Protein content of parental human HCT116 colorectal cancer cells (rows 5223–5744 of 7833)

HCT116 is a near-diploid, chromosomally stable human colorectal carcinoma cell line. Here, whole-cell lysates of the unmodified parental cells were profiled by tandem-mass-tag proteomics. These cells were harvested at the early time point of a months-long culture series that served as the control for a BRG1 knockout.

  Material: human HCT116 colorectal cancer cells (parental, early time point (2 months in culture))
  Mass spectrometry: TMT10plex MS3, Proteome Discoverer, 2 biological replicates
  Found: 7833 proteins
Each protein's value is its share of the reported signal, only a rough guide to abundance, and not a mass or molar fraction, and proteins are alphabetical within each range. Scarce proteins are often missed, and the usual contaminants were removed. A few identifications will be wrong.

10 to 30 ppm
AAMDC (Mth938 domain-containing protein); ABCB6 (ATP-binding cassette sub-family B member 6); ABL1 (Tyrosine-protein kinase ABL1); ACAD8 (Isobutyryl-CoA dehydrogenase, mitochondrial); ACBD7 (Acyl-CoA-binding domain-containing protein 7); ACOT8 (Acyl-coenzyme A thioesterase 8); ACOX3 (Peroxisomal acyl-coenzyme A oxidase 3); ACP6 (Lysophosphatidic acid phosphatase type 6); ADAT2 (tRNA-specific adenosine deaminase 2); ADGRE2 (Adhesion G protein-coupled receptor E2); AFF4 (AF4/FMR2 family member 4); AGA (N(4)-(beta-N-acetylglucosaminyl)-L-asparaginase); AKAP10 (A-kinase anchor protein 10, mitochondrial); ALAD (Delta-aminolevulinic acid dehydratase); ALG11 (GDP-Man:Man(3)GlcNAc(2)-PP-Dol alpha-1,2-mannosyltransferase); ALG9 (Alpha-1,2-mannosyltransferase ALG9); ALKBH3 (Alpha-ketoglutarate-dependent dioxygenase alkB homolog 3); ALS2 (Alsin); AMOTL2 (Angiomotin-like protein 2); AMPD3 (AMP deaminase 3); AMZ2 (Archaemetzincin-2); ANKRD46 (Ankyrin repeat domain-containing protein 46); ANKRD50 (Ankyrin repeat domain-containing protein 50); APOBEC3C (DNA dC->dU-editing enzyme APOBEC-3C); APPL2 (DCC-interacting protein 13-beta); ARB2A (Cotranscriptional regulator ARB2A); ARHGEF6 (Rho guanine nucleotide exchange factor 6).
ARL14EP (ARL14 effector protein); ARL8A (ADP-ribosylation factor-like protein 8A); ARLN (Sarcoplasmic/endoplasmic reticulum calcium ATPase regulator ARLN); ARNT (Aryl hydrocarbon receptor nuclear translocator); ARRB1 (Beta-arrestin-1); ASB6 (Ankyrin repeat and SOCS box protein 6); ASPM (Abnormal spindle-like microcephaly-associated protein); ASXL1 (Polycomb group protein ASXL1); ATG14 (Beclin 1-associated autophagy-related key regulator); ATP11B (Phospholipid-transporting ATPase IF); ATP11C (Phospholipid-transporting ATPase IG); ATP2A3 (Sarcoplasmic/endoplasmic reticulum calcium ATPase 3); ATRIP (ATR-interacting protein); ATXN3 (Ataxin-3); B4GALT5 (Beta-1,4-galactosyltransferase 5); BACH1 (Transcription regulator protein BACH1); BCL9 (B-cell CLL/lymphoma 9 protein); BLOC1S1 (Biogenesis of lysosome-related organelles complex 1 subunit 1); BLOC1S3 (Biogenesis of lysosome-related organelles complex 1 subunit 3); BMI1 (Polycomb complex protein BMI-1); BMP2K (BMP-2-inducible protein kinase); BNIP2 (BCL2/adenovirus E1B 19 kDa protein-interacting protein 2); BOD1 (Biorientation of chromosomes in cell division protein 1); BRCA1 (Breast cancer type 1 susceptibility protein); BRMS1 (Breast cancer metastasis-suppressor 1); BRWD1 (Bromodomain and WD repeat-containing protein 1); BTBD1 (BTB/POZ domain-containing protein 1).
C15orf40 (UPF0235 protein C15orf40); C1GALT1 (Glycoprotein-N-acetylgalactosamine 3-beta-galactosyltransferase 1); C1GALT1C1 (C1GALT1-specific chaperone 1); C1orf122 (Uncharacterized protein C1orf122); C4orf33 (UPF0462 protein C4orf33); C5orf24 (UPF0461 protein C5orf24); C9orf40 (Uncharacterized protein C9orf40); CABIN1 (Calcineurin-binding protein cabin-1); CADM4 (Cell adhesion molecule 4); CALCOCO1 (Calcium-binding and coiled-coil domain-containing protein 1); CAMK4 (Calcium/calmodulin-dependent protein kinase type IV); CAMSAP3 (Calmodulin-regulated spectrin-associated protein 3); CASP8AP2 (CASP8-associated protein 2); CBX6 (Chromobox protein homolog 6); CCDC71L (Coiled-coil domain-containing protein 71L); CCDC85C (Coiled-coil domain-containing protein 85C); CCNDBP1 (Cyclin-D1-binding protein 1); CD58 (Lymphocyte function-associated antigen 3); CDAN1 (Codanin-1); CDC25C (M-phase inducer phosphatase 3); CDC45 (Cell division control protein 45 homolog); CDCA5 (Sororin); CDK13 (Cyclin-dependent kinase 13); CDKN1A (Cyclin-dependent kinase inhibitor 1); CEMIP2 (Cell surface hyaluronidase CEMIP2); CENPS (Centromere protein S); CEP250 (Centrosome-associated protein CEP250).
CFAP97 (Cilia- and flagella-associated protein 97); CHKA (Choline kinase alpha); CHM (Rab proteins geranylgeranyltransferase component A 1); CHSY1 (Chondroitin sulfate synthase 1); CHURC1 (Protein Churchill); CIAO2B (Cytosolic iron-sulfur assembly component 2B); CIAO3 (Cytosolic iron-sulfur assembly component 3); CIB1 (Calcium and integrin-binding protein 1); CKAP2L (Cytoskeleton-associated protein 2-like); CLK1 (Dual specificity protein kinase CLK1); CMC1 (COX assembly mitochondrial protein homolog); CMTM7 (CKLF-like MARVEL transmembrane domain-containing protein 7); CNNM2 (Metal transporter CNNM2); COA1 (Cytochrome c oxidase assembly factor 1 homolog); COPRS (Coordinator of PRMT5 and differentiation stimulator); CORO7 (Coronin-7); COX16 (Cytochrome c oxidase assembly protein COX16 homolog, mitochondrial); CPNE8 (Copine-8); CRACD (Capping protein-inhibiting regulator of actin dynamics); CRYBG1 (Beta/gamma crystallin domain-containing protein 1); CSNK1D (Casein kinase I isoform delta); CSNK1G3 (Casein kinase I isoform gamma-3); CST3 (Cystatin-C); CTSH (Pro-cathepsin H); CUEDC2 (CUE domain-containing protein 2); CUX1 (Homeobox protein cut-like 1); CWF19L2 (CWF19-like protein 2).
CYBC1 (Cytochrome b-245 chaperone 1); CYP20A1 (Cytochrome P450 20A1); CYP2S1 (Cytochrome P450 2S1); CYP4F11 (Cytochrome P450 4F11); D2HGDH (D-2-hydroxyglutarate dehydrogenase, mitochondrial); DCAF10 (DDB1- and CUL4-associated factor 10); DCAF12 (DDB1- and CUL4-associated factor 12); DCAF6 (DDB1- and CUL4-associated factor 6); DFFB (DNA fragmentation factor subunit beta); DGAT1 (Diacylglycerol O-acyltransferase 1); DGKZ (Diacylglycerol kinase zeta); DGUOK (Deoxyguanosine kinase, mitochondrial); DHRS7B (Dehydrogenase/reductase SDR family member 7B); DHX35 (Probable ATP-dependent RNA helicase DHX35); DIP2A (Disco-interacting protein 2 homolog A); DMAC2 (Distal membrane-arm assembly complex protein 2); DNAAF2 (Protein kintoun); DNAL4 (Dynein axonemal light chain 4); DNLZ (DNL-type zinc finger protein); DPY19L4 (Probable C-mannosyltransferase DPY19L4); DROSHA (Ribonuclease 3); DVL1 (Segment polarity protein dishevelled homolog DVL-1); EEF1AKMT1 (EEF1A lysine methyltransferase 1); EEF1AKMT2 (EEF1A lysine methyltransferase 2); EEF1AKMT4 (EEF1A lysine methyltransferase 4); EFNB1 (Ephrin-B1); EIF2AK1 (Eukaryotic translation initiation factor 2-alpha kinase 1).
ELP5 (Elongator complex protein 5); EPB41L5 (Band 4.1-like protein 5); EPHX2 (Bifunctional epoxide hydrolase 2); EPM2AIP1 (EPM2A-interacting protein 1); ERCC6 (DNA excision repair protein ERCC-6); ERICH1 (Glutamate-rich protein 1); ERO1B (ERO1-like protein beta); EXTL3 (Exostosin-like 3); F2RL1 (Proteinase-activated receptor 2); F3 (Tissue factor); FAAP100 (Fanconi anemia core complex-associated protein 100); FAM118A (Protein FAM118A); FAM204A (Protein FAM204A); FAM20B (Glycosaminoglycan xylosylkinase); FAM76A (Protein FAM76A); FAS (Tumor necrosis factor receptor superfamily member 6); FBXL12 (F-box/LRR-repeat protein 12); FBXO21 (F-box only protein 21); FBXO5 (F-box only protein 5); FDX2 (Ferredoxin-2, mitochondrial); FGFR1OP2 (FGFR1 oncogene partner 2); FHIP1B (FHF complex subunit HOOK-interacting protein 1B); FKBP14 (Peptidyl-prolyl cis-trans isomerase FKBP14); FMC1 (Protein FMC1 homolog); FOXC1 (Forkhead box protein C1); FOXO3 (Forkhead box protein O3); FRMD8 (FERM domain-containing protein 8).
FUT8 (Alpha-(1,6)-fucosyltransferase); FYTTD1 (UAP56-interacting factor); GALT (Galactose-1-phosphate uridylyltransferase); GAMT (Guanidinoacetate N-methyltransferase); GATD1 (Glutamine amidotransferase-like class 1 domain-containing protein 1); GCDH (Glutaryl-CoA dehydrogenase, mitochondrial); GDE1 (Glycerophosphodiester phosphodiesterase 1); GDPD1 (Lysophospholipase D GDPD1); GGCX (Vitamin K-dependent gamma-carboxylase); GGNBP2 (Gametogenetin-binding protein 2); GNA12 (Guanine nucleotide-binding protein subunit alpha-12); GPATCH11 (G patch domain-containing protein 11); GPN2 (GPN-loop GTPase 2); GRB7 (Growth factor receptor-bound protein 7); GRK6 (G protein-coupled receptor kinase 6); GTSE1 (G2 and S phase-expressed protein 1); H3-3A (Histone H3.3); HAUS2 (HAUS augmin-like complex subunit 2); HAUS8 (HAUS augmin-like complex subunit 8); HDAC3 (Histone deacetylase 3); HDAC4 (Histone deacetylase 4); HECTD3 (E3 ubiquitin-protein ligase HECTD3); HEXIM2 (Protein HEXIM2); HINT3 (Adenosine 5'-monophosphoramidase HINT3); HMG20A (High mobility group protein 20A); HPSE (Heparanase); HS1BP3 (HCLS1-binding protein 3).
HSPB8 (Heat shock protein beta-8); ICE2 (Little elongation complex subunit 2); IFT140 (Intraflagellar transport protein 140 homolog); IFT172 (Intraflagellar transport protein 172 homolog); IFT56 (Intraflagellar transport protein 56); IGSF3 (Immunoglobulin superfamily member 3); IGSF8 (Immunoglobulin superfamily member 8); ING3 (Inhibitor of growth protein 3); INIP (SOSS complex subunit C); INPP5B (Type II inositol 1,4,5-trisphosphate 5-phosphatase); INSR (Insulin receptor); IP6K1 (Inositol hexakisphosphate kinase 1); IRAK1 (Interleukin-1 receptor-associated kinase 1); ISCA2 (Iron-sulfur cluster assembly 2 homolog, mitochondrial); JADE1 (Protein Jade-1); JAG2 (Protein jagged-2); JMY (Junction-mediating and -regulatory protein); KANSL1 (KAT8 regulatory NSL complex subunit 1); KANSL3 (KAT8 regulatory NSL complex subunit 3); KAT2A (Histone acetyltransferase KAT2A); KATNAL1 (Katanin p60 ATPase-containing subunit A-like 1); KCTD15 (BTB/POZ domain-containing protein KCTD15); KCTD9 (BTB/POZ domain-containing protein KCTD9); KDM4B (Lysine-specific demethylase 4B); KDM5C (Lysine-specific demethylase 5C); KIAA0319L (Dyslexia-associated protein KIAA0319-like protein); KIF18B (Kinesin-like protein KIF18B).
KIF5C (Kinesin heavy chain isoform 5C); KIFAP3 (Kinesin-associated protein 3); KLHDC3 (Kelch domain-containing protein 3); KLHL26 (Kelch-like protein 26); LAGE3 (EKC/KEOPS complex subunit LAGE3); LAMB3 (Laminin subunit beta-3); LAMTOR3 (Ragulator complex protein LAMTOR3); LARP1B (La-related protein 1B); LATS1 (Serine/threonine-protein kinase LATS1); LCOR (Ligand-dependent corepressor); LDB1 (LIM domain-binding protein 1); LHPP (Phospholysine phosphohistidine inorganic pyrophosphate phosphatase); LIMK2 (LIM domain kinase 2); LIN54 (Protein lin-54 homolog); LONP2 (Lon protease homolog 2, peroxisomal); LPCAT4 (Lysophospholipid acyltransferase LPCAT4); LRP8 (Low-density lipoprotein receptor-related protein 8); LRRC20 (Leucine-rich repeat-containing protein 20); LTO1 (Protein LTO1 homolog); LYRM4 (LYR motif-containing protein 4); LYSMD2 (LysM and putative peptidoglycan-binding domain-containing protein 2); LZTS2 (Leucine zipper putative tumor suppressor 2); MACO1 (Macoilin); MAD2L1BP (MAD2L1-binding protein); MADD (MAP kinase-activating death domain protein); MAFG (Transcription factor MafG); MAGEA3 (Melanoma-associated antigen 3).
MAP4K5 (Mitogen-activated protein kinase kinase kinase kinase 5); MAPK7 (Mitogen-activated protein kinase 7); MCEE (Methylmalonyl-CoA epimerase, mitochondrial); MED13 (Mediator of RNA polymerase II transcription subunit 13); MED30 (Mediator of RNA polymerase II transcription subunit 30); MED7 (Mediator of RNA polymerase II transcription subunit 7); METTL18 (Histidine protein methyltransferase 1 homolog); MFSD10 (Major facilitator superfamily domain-containing protein 10); MGAT1 (Alpha-1,3-mannosyl-glycoprotein 2-beta-N-acetylglucosaminyltransferase); MICAL3 ([F-actin]-monooxygenase MICAL3); MICALL2 (MICAL-like protein 2); MIER3 (Mesoderm induction early response protein 3); MINDY3 (Ubiquitin carboxyl-terminal hydrolase MINDY-3); MIS18BP1 (Mis18-binding protein 1); MLST8 (Target of rapamycin complex subunit LST8); MLX (Max-like protein X); MLYCD (Malonyl-CoA decarboxylase, mitochondrial); MMADHC (Cobalamin trafficking protein CblD); MMS22L (Protein MMS22-like); MOCOS (Molybdenum cofactor sulfurase); MRM2 (rRNA methyltransferase 2, mitochondrial); MRS2 (Magnesium transporter MRS2 homolog, mitochondrial); MT-ND2 (NADH-ubiquinone oxidoreductase chain 2); MTF2 (Metal-response element-binding transcription factor 2); MTFMT (Methionyl-tRNA formyltransferase, mitochondrial); MTG1 (Mitochondrial ribosome-associated GTPase 1); MTHFR (Methylenetetrahydrofolate reductase (NADPH)).
MTM1 (Myotubularin); MTMR12 (Myotubularin-related protein 12); MYO10 (Unconventional myosin-X); MYSM1 (Deubiquitinase MYSM1); N4BP2L2 (NEDD4-binding protein 2-like 2); NAA38 (N-alpha-acetyltransferase 38, NatC auxiliary subunit); NAB1 (NGFI-A-binding protein 1); NAF1 (H/ACA ribonucleoprotein complex non-core subunit NAF1); NAGLU (Alpha-N-acetylglucosaminidase); NBDY (Negative regulator of P-body association); NCBP2AS2 (Protein NCBP2AS2); NCOA2 (Nuclear receptor coactivator 2); NDUFA3 (NADH dehydrogenase [ubiquinone] 1 alpha subcomplex subunit 3); NDUFV3 (NADH dehydrogenase [ubiquinone] flavoprotein 3, mitochondrial); NEMP1 (Nuclear envelope integral membrane protein 1); NEU1 (Sialidase-1); NEURL4 (Neuralized-like protein 4); NFATC1 (Nuclear factor of activated T-cells, cytoplasmic 1); NFATC2 (Nuclear factor of activated T-cells, cytoplasmic 2); NFIA (Nuclear factor 1 A-type); NFRKB (Nuclear factor related to kappa-B-binding protein); NGLY1 (Peptide-N(4)-(N-acetyl-beta-glucosaminyl)asparagine amidase); NISCH (Nischarin); NKIRAS2 (NF-kappa-B inhibitor-interacting Ras-like protein 2); NMI (N-myc-interactor); NOCT (Nocturnin); NOMO3 (BOS complex subunit NOMO3).
NR2F1 (COUP transcription factor 1); NR2F2 (COUP transcription factor 2); NR2F6 (Nuclear receptor subfamily 2 group F member 6); NRM (Nurim); NSUN6 (tRNA (cytosine(72)-C(5))-methyltransferase NSUN6); NUDT16 (U8 snoRNA-decapping enzyme); NUMBL (Numb-like protein); NUS1 (Dehydrodolichyl diphosphate synthase complex subunit NUS1); ODC1 (Ornithine decarboxylase); OSBPL10 (Oxysterol-binding protein-related protein 10); OSBPL2 (Oxysterol-binding protein-related protein 2); OSBPL6 (Oxysterol-binding protein-related protein 6); OSTM1 (Osteopetrosis-associated transmembrane protein 1); OXNAD1 (Oxidoreductase NAD-binding domain-containing protein 1); P4HTM (Transmembrane prolyl 4-hydroxylase); PAIP2B (Polyadenylate-binding protein-interacting protein 2B); PAM (Peptidyl-glycine alpha-amidating monooxygenase); PAN3 (PAN2-PAN3 deadenylation complex subunit PAN3); PARS2 (Probable proline--tRNA ligase, mitochondrial); PASK (PAS domain-containing serine/threonine-protein kinase); PCIF1 (mRNA (2'-O-methyladenosine-N(6)-)-methyltransferase); PCTP (Phosphatidylcholine transfer protein); PCYOX1L (Prenylcysteine oxidase 1-like); PDLIM3 (PDZ and LIM domain protein 3); PER1 (Period circadian protein homolog 1); PEX16 (Peroxisomal membrane protein PEX16); PHACTR2 (Phosphatase and actin regulator 2).
PHF21A (PHD finger protein 21A); PHKG2 (Phosphorylase b kinase gamma catalytic chain, liver/testis isoform); PHYH (Phytanoyl-CoA dioxygenase, peroxisomal); PIEZO1 (Piezo-type mechanosensitive ion channel component 1); PIGG (GPI ethanolamine phosphate transferase 2, catalytic subunit); PIGU (GPI-anchor transamidase component PIGU); PIK3CA (Phosphatidylinositol 4,5-bisphosphate 3-kinase catalytic subunit alpha isoform); PITPNC1 (Cytoplasmic phosphatidylinositol transfer protein 1); PLIN2 (Perilipin-2); PLXNA1 (Plexin-A1); PMF1 (Polyamine-modulated factor 1); PNKD (Probable thioesterase PNKD); POGK (Pogo transposable element with KRAB domain); POLE4 (DNA polymerase epsilon subunit 4); POLR3G (DNA-directed RNA polymerase III subunit RPC7); POLR3H (DNA-directed RNA polymerase III subunit RPC8); PON2 (Serum paraoxonase/arylesterase 2); PPCDC (Phosphopantothenoylcysteine decarboxylase); PPP1R16A (Protein phosphatase 1 regulatory subunit 16A); PPP1R37 (Protein phosphatase 1 regulatory subunit 37); PPP1R9A (Neurabin-1); PRKAR2B (cAMP-dependent protein kinase type II-beta regulatory subunit); PROM1 (Prominin-1); PRR11 (Proline-rich protein 11); PRR14L (Protein PRR14L); PRXL2B (Prostamide/prostaglandin F synthase); PSMC3IP (Homologous-pairing protein 2 homolog).
PTGR3 (Prostaglandin reductase 3); PTPN14 (Tyrosine-protein phosphatase non-receptor type 14); PTPN3 (Tyrosine-protein phosphatase non-receptor type 3); PTPRA (Receptor-type tyrosine-protein phosphatase alpha); PTTG1IP (Pituitary tumor-transforming gene 1 protein-interacting protein); PWWP2A (PWWP domain-containing protein 2A); QPCTL (Glutaminyl-peptide cyclotransferase-like protein); R3HCC1 (R3H and coiled-coil domain-containing protein 1); R3HDM1 (R3H domain-containing protein 1); R3HDM4 (R3H domain-containing protein 4); RAB22A (Ras-related protein Rab-22A); RAB2B (Ras-related protein Rab-2B); RAB31 (Ras-related protein Rab-31); RAPH1 (Ras-associated and pleckstrin homology domains-containing protein 1); RASSF3 (Ras association domain-containing protein 3); RB1CC1 (RB1-inducible coiled-coil protein 1); RBBP8 (DNA endonuclease RBBP8); RBCK1 (RanBP-type and C3HC4-type zinc finger-containing protein 1); RBL1 (Retinoblastoma-like protein 1); RBM38 (RNA-binding protein 38); RBM4 (RNA-binding protein 4); RBPJ (Recombining binding protein suppressor of hairless); RBSN (Rabenosyn-5); RC3H1 (Roquin-1); RFT1 (Man(5)GlcNAc(2)-PP-dolichol translocation protein RFT1); RFTN1 (Raftlin); RFX1 (MHC class II regulatory factor RFX1).
RHOC (Rho-related GTP-binding protein RhoC); RIC8B (Chaperone Ric-8B); RIPOR1 (Rho family-interacting cell polarization regulator 1); RMC1 (Regulator of MON1-CCZ1 complex); RMI2 (RecQ-mediated genome instability protein 2); RNF13 (E3 ubiquitin-protein ligase RNF13); RNF138 (E3 ubiquitin-protein ligase RNF138); RNF167 (E3 ubiquitin-protein ligase RNF167); RNF34 (E3 ubiquitin-protein ligase RNF34); RPL26L1 (Ribosomal protein uL24-like); RUFY3 (Protein RUFY3); RUNX1 (Runt-related transcription factor 1); RYBP (RING1 and YY1-binding protein); SAC3D1 (SAC3 domain-containing protein 1); SAP30 (Histone deacetylase complex subunit SAP30); SCAI (Protein SCAI); SCML2 (Sex comb on midleg-like protein 2); SDF2 (Stromal cell-derived factor 2); SDHAF2 (Succinate dehydrogenase assembly factor 2, mitochondrial); SDHAF3 (Succinate dehydrogenase assembly factor 3, mitochondrial); SDR39U1 (Epimerase family protein SDR39U1); SEC11C (Signal peptidase complex catalytic subunit SEC11C); SEC14L4 (SEC14-like protein 4); SENP6 (Sentrin-specific protease 6); SEPTIN6 (Septin-6); SERINC5 (Serine incorporator 5); SETMAR (Histone-lysine N-methyltransferase SETMAR).
SFXN2 (Sideroflexin-2); SGF29 (SAGA-associated factor 29); SGO2 (Shugoshin 2); SH2D3A (SH2 domain-containing protein 3A); SIGMAR1 (Sigma non-opioid intracellular receptor 1); SIPA1L3 (Signal-induced proliferation-associated 1-like protein 3); SKA2 (Spindle and kinetochore-associated protein 2); SLC16A7 (Monocarboxylate transporter 2); SLC20A2 (Sodium-dependent phosphate transporter 2); SLC30A5 (Proton-coupled zinc antiporter SLC30A5); SLC35A4 (SLC35A4 upstream open reading frame protein); SLC35F2 (Solute carrier family 35 member F2); SLC35F6 (Solute carrier family 35 member F6); SLC39A11 (Zinc transporter ZIP11); SLC39A6 (Zinc transporter ZIP6); SLC67A1 (Solute carrier family 67 member A1); SLC7A6OS (Probable RNA polymerase II nuclear localization protein SLC7A6OS); SLCO4A1 (Solute carrier organic anion transporter family member 4A1); SMAD2 (Mothers against decapentaplegic homolog 2); SMARCA2 (SWI/SNF-related matrix-associated actin-dependent regulator of chromatin subfamily A member 2); SMG5 (Nonsense-mediated mRNA decay factor SMG5); SNAP47 (Synaptosomal-associated protein 47); SNAPC1 (snRNA-activating protein complex subunit 1); SNX18 (Sorting nexin-18); SNX30 (Sorting nexin-30); SNX7 (Sorting nexin-7); SOCS6 (Suppressor of cytokine signaling 6).
SPC25 (Kinetochore protein Spc25); SREBF1 (Sterol regulatory element-binding protein 1); STARD7 (StAR-related lipid transfer protein 7, mitochondrial); STIL (SCL-interrupting locus protein); STK32C (Serine/threonine-protein kinase 32C); SUPT7L (STAGA complex 65 subunit gamma); SUSD2 (Sushi domain-containing protein 2); SYNJ1 (Synaptojanin-1); SYNJ2 (Synaptojanin-2); SYT7 (Synaptotagmin-7); TACO1 (Translational activator of cytochrome c oxidase 1); TAF5L (TAF5-like RNA polymerase II p300/CBP-associated factor-associated factor 65 kDa subunit 5L); TAF8 (Transcription initiation factor TFIID subunit 8); TAOK3 (Serine/threonine-protein kinase TAO3); TCEA2 (Transcription elongation factor A protein 2); TDRKH (Tudor and KH domain-containing protein); TESC (Calcineurin B homologous protein 3); TEX30 (Testis-expressed protein 30); THUMPD2 (U6 snRNA (guanine-N(2))-methyltransferase THUMPD2); TIMM10 (Mitochondrial import inner membrane translocase subunit Tim10); TJAP1 (Tight junction-associated protein 1); TLCD3A (TLC domain-containing protein 3A); TLN2 (Talin-2); TMBIM6 (Bax inhibitor 1); TMEM115 (Transmembrane protein 115); TMEM184C (Transmembrane protein 184C); TMEM259 (Membralin).
TMEM38B (Trimeric intracellular cation channel type B); TMEM50A (Transmembrane protein 50A); TMEM9 (Proton-transporting V-type ATPase complex assembly regulator TMEM9); TMEM97 (Sigma intracellular receptor 2); TNFRSF10B (Tumor necrosis factor receptor superfamily member 10B); TOLLIP (Toll-interacting protein); TPRKB (EKC/KEOPS complex subunit TPRKB); TRADD (Tumor necrosis factor receptor type 1-associated DEATH domain protein); TRAF4 (TNF receptor-associated factor 4); TRAF7 (E3 ubiquitin-protein ligase TRAF7); TRAM2 (Translocating chain-associated membrane protein 2); TRAPPC1 (Trafficking protein particle complex subunit 1); TRAPPC12 (Trafficking protein particle complex subunit 12); TRAPPC6B (Trafficking protein particle complex subunit 6B); TRERF1 (Transcriptional-regulating factor 1); TRPM4 (Transient receptor potential cation channel subfamily M member 4); TSPAN15 (Tetraspanin-15); TTC38 (Tetratricopeptide repeat protein 38); TTYH3 (Protein tweety homolog 3); TUBAL3 (Tubulin alpha chain-like 3); TUBE1 (Tubulin epsilon chain); TUT4 (Terminal uridylyltransferase 4); TXNDC15 (Thioredoxin domain-containing protein 15); TYW1 (S-adenosyl-L-methionine-dependent tRNA 4-demethylwyosine synthase TYW1); TYW5 (tRNA wybutosine-synthesizing protein 5); UBAC1 (Ubiquitin-associated domain-containing protein 1); UBE2A (Ubiquitin-conjugating enzyme E2 A).
UBE2E2 (Ubiquitin-conjugating enzyme E2 E2); UBE2F (NEDD8-conjugating enzyme UBE2F); UBTD1 (Ubiquitin domain-containing protein 1); UEVLD (Ubiquitin-conjugating enzyme E2 variant 3); ULK3 (Serine/threonine-protein kinase ULK3); UNC119 (Protein unc-119 homolog A); USF2 (Upstream stimulatory factor 2); USF3 (Basic helix-loop-helix domain-containing protein USF3); USP38 (Ubiquitin carboxyl-terminal hydrolase 38); USP40 (Ubiquitin carboxyl-terminal hydrolase 40); UVSSA (UV-stimulated scaffold protein A); VIM (Vimentin); WDFY3 (WD repeat and FYVE domain-containing protein 3); WDR7 (WD repeat-containing protein 7); WDR81 (WD repeat-containing protein 81); WDR83 (WD repeat domain-containing protein 83); WEE1 (Wee1-like protein kinase); WIPF3 (WAS/WASL-interacting protein family member 3); WWTR1 (WW domain-containing transcription regulator protein 1); XPR1 (Solute carrier family 53 member 1); YIPF4 (Protein YIPF4); ZBTB10 (Zinc finger and BTB domain-containing protein 10); ZBTB48 (Zinc finger and BTB domain-containing protein 48); ZBTB9 (Zinc finger and BTB domain-containing protein 9); ZC3HAV1L (Zinc finger CCCH-type antiviral protein 1-like); ZCCHC4 (rRNA N(6)-adenosine-methyltransferase ZCCHC4); ZDHHC13 (Palmitoyltransferase ZDHHC13).
ZDHHC20 (Palmitoyltransferase ZDHHC20); ZFP36L1 (mRNA decay activator protein ZFP36L1); ZMYND11 (Zinc finger MYND domain-containing protein 11); ZNF277 (Zinc finger protein 277); ZNF292 (Zinc finger protein 292); ZNF316 (Zinc finger protein 316); ZNF503 (Zinc finger protein 503); ZNF579 (Zinc finger protein 579); ZNF687 (Zinc finger protein 687).